# Homo sapiens Polypeptide N-acetylgalactosaminyltransferase 16 (GALNT16)

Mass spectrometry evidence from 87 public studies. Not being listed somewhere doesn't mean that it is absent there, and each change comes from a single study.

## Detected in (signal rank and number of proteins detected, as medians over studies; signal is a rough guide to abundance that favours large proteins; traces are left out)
Merkel cell carcinoma xenograft tumor (Homo sapiens with Mus musculus)	no. 2600 of 11000 (1 study)
pheochromocytoma cells	no. 1500 of 3600 (1 study)
induced neurons	no. 2000 of 5900 (3 studies, 1600 to 2400)
Purkinje cells	no. 1600 of 3400 (1 study)
ERα-CALUX cells	no. 2000 of 4700 (1 study)
COR-L24 cells	no. 3000 of 8500 (1 study)
articular chondrocytes	no. 2800 of 7200 (1 study)
BT-549 cells	no. 2900 of 7500 (1 study)
iPSC-derived neurons	no. 3200 of 8100 (3 studies, 2500 to 3400)
iPSC-derived midbrain dopaminergic neurons	no. 3000 of 6800 (2 studies, 2500 to 3400)
U2OS cells	no. 3000 of 7000 (4 studies, 1500 to 3700)
heart	no. 2400 of 4300 (2 studies, 2100 to 2700)
dentate gyrus	no. 2700 of 4900 (1 study)
HEK293 Flp-In cells	no. 3600 of 8400 (1 study)
mammary xenograft tumor (Homo sapiens with Mus musculus)	no. 3500 of 8100 (1 study)
iPSC-derived dopaminergic neurons	no. 3700 of 8800 (1 study)
cortical organoids	no. 3200 of 6100 (1 study)
iPSC-derived astrocytes (Homo sapiens with JC polyomavirus)	no. 3700 of 7600 (1 study)
NCI-H660 cells	no. 4200 of 9500 (1 study)
fibroblasts	no. 3900 of 7600 (1 study)
left ventricle	no. 3700 of 6700 (2 studies, 3400 to 4100)
germinal vesicle oocytes	no. 3600 of 6000 (1 study)
synovial membrane	no. 3900 of 7000 (1 study)
KYSE-270 cells	no. 4300 of 8300 (1 study)
TT cells	no. 4300 of 8100 (1 study)
myocardium	no. 3700 of 6000 (1 study)
iPSC-derived neuronal cells	no. 4200 of 7600 (1 study)
neural progenitor cells	no. 4200 of 7500 (2 studies, 3800 to 4500)
prefrontal cortex	no. 4700 of 8500 (1 study)
kidney	no. 4300 of 6400 (1 study)
HEK293 cells	no. 5100 of 8700 (1 study)
iPSC-derived midbrain progenitor cells	no. 4500 of 6700 (1 study)
1321N1 cells	no. 5700 of 11000 (1 study)
HT-1080 cells	no. 5200 of 8900 (1 study)
white matter	no. 4700 of 6900 (1 study)
osteoblasts	no. 4800 of 7100 (1 study)
Flp-In T-REx 293 cells	no. 5600 of 8300 (1 study)
iPSC-derived neural cells	no. 5700 of 8300 (1 study)
iPSC-derived cardiomyocytes	no. 7500 of 11000 (1 study)

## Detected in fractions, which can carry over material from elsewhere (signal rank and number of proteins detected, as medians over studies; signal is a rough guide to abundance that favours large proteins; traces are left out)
iPSC-derived astrocytes, culture medium	no. 480 of 3100 (1 study)
HEK293T cells, culture medium	no. 350 of 1600 (1 study)
ASC52telo cells, extracellular vesicles	no. 640 of 3700 (1 study)
iPSC-derived cortical neurons, insoluble fraction	no. 850 of 3200 (1 study)
rhabdomyosarcoma cells, membranes	no. 1300 of 4500 (1 study)

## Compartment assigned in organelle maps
Golgi apparatus	U2OS cells, iNeurons
golgi apparatus	Flp-In 293 cells

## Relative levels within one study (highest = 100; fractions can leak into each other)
BT-549 cells 100, HCC1599 cells 49, SUM185PE cells 45, HCC1937 cells 36, down to MDA-MB-468 cells 25
COR-L24 cells 100, TT cells 42, KYSE-270 cells 29, SU.86.86 cells 3

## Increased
extracellular vesicles isolated from human amniotic fluid | term vs second trimester gestation | 2.1x (n=6)
10-week cortical organoids differentiated from human induced pluripotent stem cells vs human induced pluripotent stem cells (UCLiOO017-A-1 line) | cortical organoids (BrainPhys medium) vs undifferentiated iPSCs | 2x (n=3)
normal human dermal fibroblasts cultured in vitro | conversion into adipocyte-like cells vs non-converted fibroblasts | quantified only in Adipocyte-like (n=6)
conditioned medium of patient-derived human glioblastoma cell lines MGG4, MGG6 and MGG8 | differentiated glioma cells vs glioma stem-like cells | quantified only in differentiated cells (n=3)
formalin-fixed paraffin-embedded endomyocardial biopsies from human heart | ATTR amyloidosis vs AL amyloidosis | 2x (n=28)
human HEK293 cells | SDHA knockout vs control | 2.3x (n=3)
human HEK293T cells | chronic heat stress 39 °C for 4 days vs 37 °C, Hsp90β knockout | 1.5x (n=3)
induced hepatocytes differentiated from human iPSCs in culture vs human induced pluripotent stem cells | induced hepatocytes vs iPSCs, both control | quantified only in iHep control (n=5)
human hiPSC-derived Ngn2-induced neurons vs human hiPSCs | Ngn2-induced neurons (18 days) vs hiPSCs | 89x (n=2)
H9 human embryonic stem cells differentiating into induced neurons by NGN2 induction | day 1 vs day 0 of neuronal differentiation | 2x (n=2)
H9 human embryonic stem cells differentiating into induced neurons by NGN2 induction | day 2 vs day 0 of neuronal differentiation | 3.4x (n=2)
H9 human embryonic stem cells differentiating into induced neurons by NGN2 induction | day 4 vs day 0 of neuronal differentiation | 2.3x (n=2)
H9 human embryonic stem cells differentiating into induced neurons by NGN2 induction | day 6 vs day 0 of neuronal differentiation | 3.5x (n=2); this study has 4 more such comparisons
human iPSC-derived NGN2-induced glial-free excitatory neurons (igNeurons) differentiated from iPSCs | 9 days of differentiation vs undifferentiated iPSCs | quantified only in Day 9 (n=3)
human iPSC-derived NGN2-induced glial-free excitatory neurons (igNeurons) differentiated from iPSCs | day 40 neurons vs undifferentiated iPSCs | quantified only in Day 40 (n=3)
human iPSC-derived cells carrying doxycycline-inducible NGN2, cultured feeder-free | day 7 of neuronal induction vs undifferentiated iPSCs | 3.5x (n=3)
human iPSC-derived cells carrying doxycycline-inducible NGN2, cultured feeder-free | day 14 of neuronal induction vs undifferentiated iPSCs | 6.2x (n=3)
small extracellular vesicles from the supernatant of human iPSC-derived astrocytes | JC polyomavirus infection (day 14) vs mock infection | quantified only in JCPyV D14 (n=4)
human KOLF2.1J iPSCs differentiated into neurons in culture | day 3 of neuronal differentiation vs undifferentiated iPSCs | 6x (n=5)
human KOLF2.1J iPSCs differentiated into neurons in culture | day 7 of neuronal differentiation vs undifferentiated iPSCs | 10x (n=5)
human KOLF2.1J iPSCs differentiated into neurons in culture | day 10 of neuronal differentiation vs undifferentiated iPSCs | 6.8x (n=5)
human KOLF2.1J iPSCs differentiated into neurons in culture | day 14 of neuronal differentiation vs undifferentiated iPSCs | 5.6x (n=5); this study has 2 more such comparisons
human Ff-I01 iPSCs differentiated into hepatocyte-like cells in 2D culture | day 11 of differentiation vs day 0 iPSCs | 2.5x (n=3)
human Ff-I01 iPSCs differentiated into hepatocyte-like cells in 2D culture | day 13 of differentiation vs day 0 iPSCs | 4.8x (n=3)
human KGN granulosa tumor cells | PUM2 siRNA vs non-targeting siRNA | 2x (n=3)
culture medium of human kidney PDGFRβ+ mesenchymal cells | TGF-β1 (24 h) vs untreated | 2.2x (n=3)
culture medium of human kidney PDGFRβ+ mesenchymal cells | TGF-β1 (48 h) vs untreated | 2.4x (n=3)
culture medium of human kidney PDGFRβ+ mesenchymal cells | TGF-β1 (72 h) vs untreated | 2.9x (n=3)
culture medium of human kidney PDGFRβ+ mesenchymal cells | TGF-β1 (96 h) vs untreated | 2.2x (n=3)
primary human kidney proximal tubular epithelial cells (hTECs) expanded in culture | TGF-β for 48 h (samples labelled tgfb_1ug) vs untreated | 1.5x (n=3)
primary human kidney proximal tubular epithelial cells (hTECs) expanded in culture | TGF-β for 48 h (samples labelled tgfb_2ug) vs untreated | 1.4x (n=3)
human LX-2 hepatic stellate cell line lysates | TGF-β1 vs untreated | 1.5x (n=6)
conditioned medium of human LX-2 hepatic stellate cell line | TGF-β1 vs untreated | 1.6x (n=4)
human MO3.13 oligodendroglial cell line | PMA vs untreated | 2.5x (n=3)
conditioned medium of immortalized Duchenne muscular dystrophy human myotubes | TGFb1 (20 ng/ml, 5 h) vs untreated, both with control siRNA | 5x (n=3)
conditioned medium of immortalized Duchenne muscular dystrophy human myotubes | TGFb1 (20 ng/ml, 5 h) vs untreated, both with SETDB1 knockdown | 4.6x (n=3)
human ReNcell neural stem cells differentiated into neurons | day 8 vs day 0 of neuronal induction, 2D culture | 2x (n=2)
human ReNcell neural stem cells differentiated into neurons | day 18 vs day 0 of neuronal induction, 2D culture | 4.1x (n=2)
human ReNcell neural stem cells differentiated into neurons | day 8 vs day 0 of neuronal induction, 3D culture | 1.9x (n=2)
human ReNcell neural stem cells differentiated into neurons | day 18 vs day 0 of neuronal induction, 3D culture | 3.6x (n=2)
human SH-SY5Y neuroblastoma cells | differentiation for 10 days vs undifferentiated, wild type | 1.8x (n=3)
human U-2 OS osteosarcoma cells | CPSF6 knockdown vs non-silencing control, both at 37 °C | 1.9x (n=4)
human U-2 OS osteosarcoma cells | CPSF6 knockdown vs non-silencing control, both at 32 °C | 2x (n=4)
human U-2 OS osteosarcoma cells | CPSF6 knockdown vs non-silencing control, both at 39 °C | 2.2x (n=4)

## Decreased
surgically resected breast tissue from patients with triple-negative breast cancer | triple-negative breast tumor vs matched adjacent non-tumor tissue | 3.8x (n=9)
cerebrospinal fluid from human patients | subarachnoid hemorrhage vs control | 1.6x (n=4)
cultured human cells (FamC set) | Torin vs DMSO | 1.5x (n=4)
embryoid bodies differentiated from human HS980 embryonic stem cells vs human HS980 embryonic stem cells | embryoid body differentiation vs undifferentiated stem cells | 2.3x (n=3)
human HEK293 wild-type cells | hypoxia (1% O2, 1 week) vs normoxia (21% O2) | 1.6x (n=3)
human HEK293T cells | MLN4924 (2 µM, 24 h) vs DMSO | 1.9x (n=3)
human HEK293T cells | chronic heat stress 39 °C for 1 day vs 37 °C, wild type | 2.7x (n=3)
human iPSC-derived NGN2-induced glial-free excitatory neurons (igNeurons) differentiated from iPSCs | day 15 vs day 9 of differentiation | 1.8x (n=3)
human induced pluripotent stem cells 201B7 vs human dermal fibroblasts HDF1388 in culture | iPSC 201B7 vs parental dermal fibroblasts | 4.7x (n=3)
human Ff-I01 iPSCs differentiated into hepatocyte-like cells in 2D culture | day 21 of differentiation vs day 0 iPSCs | 2.6x (n=3)
human U-2 OS osteosarcoma cells | 32 °C vs 37 °C in non-silencing control cells | 1.9x (n=4)
human U-2 OS osteosarcoma cells | 32 °C vs 37 °C in CPSF6 knockdown cells | 1.8x (n=4)

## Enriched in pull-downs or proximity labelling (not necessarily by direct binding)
lysosome immunoprecipitations from human 293T cells expressing tagged TMEM192 | TMEM192-3xHA vs TMEM192-2xFLAG IP, in TECPR2 mutant cells | 4x (n=4)
streptavidin pull-downs of biotinylated proteins from human HEK293T cells transiently expressing APEX2 fusion proteins | GPER1-APEX2 proximity labelling vs APEX2-NES control | quantified only in GPER1-APEX2 (n=3)
streptavidin pull-downs of biotinylated proteins from human HEK293T cells transiently expressing APEX2 fusion proteins | GPER1-APEX2 with estradiol vs APEX2-NES control | quantified only in GPER1-APEX2 + E2 (n=3)

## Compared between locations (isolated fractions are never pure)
Homo sapiens A549 cells | late vs early endosomes, infected without amphotericin B | 3.1x lower (n=3)
extracellular vesicles isolated by density gradient from postmortem brain tissue of individuals with Alzheimer's disease | density fraction 4 (endo-lysosomal-enriched EVs) vs fraction 1 (plasma membrane-enriched EVs) | 1.9x higher (n=8)
extracellular vesicles isolated by density gradient from postmortem brain tissue of individuals with Alzheimer's disease | density fraction 7 (mitochondria-enriched EVs) vs fraction 4 (endo-lysosomal-enriched EVs) | 1.8x lower (n=8)
Homo sapiens foreskin fibroblasts | nuclear vs cytoplasmic fraction, mock-infected | 4.9x higher (n=3)
Homo sapiens iPSC-derived cortical neurons | neurites vs somata, wild-type ZNF804A | 1.7x lower (n=5)